## Rattus norvegicus Rras2 RAS related 2

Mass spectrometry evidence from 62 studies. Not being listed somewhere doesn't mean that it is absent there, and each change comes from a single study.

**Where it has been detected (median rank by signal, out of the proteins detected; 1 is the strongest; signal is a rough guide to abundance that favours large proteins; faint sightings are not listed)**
• glomerulus — no. 350 of 6200 (1 study)
• kidney tubules — no. 770 of 5900 (1 study)
• cerebral cortex — no. 680 of 3900 (1 study)
• medial prefrontal cortex — no. 740 of 4500 (1 study)
• heart left ventricle — no. 690 of 3300 (4 studies, 630 to 780)
• R28 cells — no. 790 of 4200 (1 study)
• left ventricle — no. 920 of 5400 (1 study)
• lung — no. 1300 of 7600 (2 studies, 1200 to 1400)
• right ventricle — no. 1200 of 5300 (1 study)
• right atrium — no. 1300 of 5700 (1 study)
• left atrium — no. 1300 of 5600 (1 study)
• oligodendrocyte precursor cells — no. 1100 of 3400 (1 study)
• heart — no. 1100 of 3300 (8 studies, middle half 820 to 1200)
• urine — no. 850 of 1900 (1 study)
• cardiomyocytes — no. 1200 of 4000 (3 studies, 1200 to 1700)
• cortical neurons — no. 1100 of 3300 (2 studies, 520 to 1700)
• kidney — no. 1600 of 6200 (4 studies, 1100 to 2400)
• cerebellar white matter — no. 1500 of 4900 (1 study)
• hippocampus — no. 1500 of 4400 (9 studies, middle half 1200 to 1600)
• medial amygdala — no. 1600 of 4500 (1 study)
• Sertoli cells — no. 1600 of 4400 (1 study)
• prostate — no. 1600 of 3900 (1 study)
• primitive heart tube — no. 2200 of 7100 (1 study)
• NR8383 cells — no. 2100 of 6000 (1 study)
• nucleus accumbens — no. 2100 of 5900 (2 studies, 1100 to 3200)
• cardiac fibroblasts — no. 1500 of 2800 (1 study)
• testis — no. 1900 of 4400 (2 studies, 1700 to 2000)
• heart primordium — no. 2500 of 7200 (1 study)
• bone marrow mesenchymal stromal cells — no. 2600 of 7300 (1 study)
• astrocytes — no. 1800 of 3700 (1 study)
• cerebellum molecular layer — no. 2300 of 5100 (1 study)
• neocortex — no. 1800 of 3300 (1 study)
• spermatocytes — no. 2100 of 4300 (1 study)
• cardiomyocyte-neuron co-culture — no. 1600 of 2500 (1 study)
• frontal cortex — no. 2500 of 5800 (2 studies, 1300 to 3800)
• spinal cord — no. 2800 of 6700 (2 studies, 1500 to 4200)
• spermatids — no. 2300 of 4200 (1 study)
• atrial cardiomyocytes — no. 2300 of 4400 (1 study)
• brain — no. 2400 of 3900 (3 studies, 1100 to 2800)
• INS-1 cells — no. 2800 of 5000 (1 study)
• liver — no. 3200 of 5900 (2 studies, 3000 to 3400)
• trigeminal ganglion — no. 3000 of 4800 (1 study)
• INS-1E cells — no. 4700 of 10000 (1 study)
• neurointermediate lobe of pituitary — no. 4100 of 7400 (2 studies, 4100 to 4200)

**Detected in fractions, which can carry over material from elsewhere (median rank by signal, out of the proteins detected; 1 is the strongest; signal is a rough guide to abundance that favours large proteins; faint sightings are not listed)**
• L6 myoblasts, membranes — no. 360 of 6200 (1 study)
• brain, synaptic vesicles — no. 430 of 2300 (2 studies, 330 to 530)
• hippocampus, synaptoneurosomes — no. 610 of 3800 (1 study)

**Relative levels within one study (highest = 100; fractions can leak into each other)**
• lung 100, kidney 65, testis 54, skeletal muscle 28
• fractions of INS-1E cells: membranes 100, nucleus 88, whole 50, cytoplasm 12

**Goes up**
• 6 days of differentiation vs undifferentiated — primary oligodendrocyte precursor cells from neonatal rat cortex, differentiated in culture — 4.1× (n=2)

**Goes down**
• 3D spheroid culture vs 2D monolayer culture — primary cells from DMBA-induced mammary tumours of female Wistar rats, expanded in culture — 2.1× (n=5)

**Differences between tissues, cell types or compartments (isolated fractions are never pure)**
• synaptic vesicle fraction vs synaptosome fraction — Rattus norvegicus brain — 2.9× higher (n=3)
• brain vs liver — Rattus norvegicus — quantified only in brain (n=3)
• cytoplasm vs total lysate — Rattus norvegicus INS-1E cells — 6.3× lower (n=3)
• nucleus vs total lysate — Rattus norvegicus INS-1E cells — 1.7× higher (n=3)
• kidney vs liver — Rattus norvegicus — quantified only in kidney (n=3)
• tubules vs glomeruli, after ex vivo perifusion — Rattus norvegicus — 2.3× lower (n=3)
• left atrium vs left ventricle — heart tissue of rats — 1.7× lower (n=3)
• leg muscle vs kidney — Rattus norvegicus — 2.1× lower (n=4)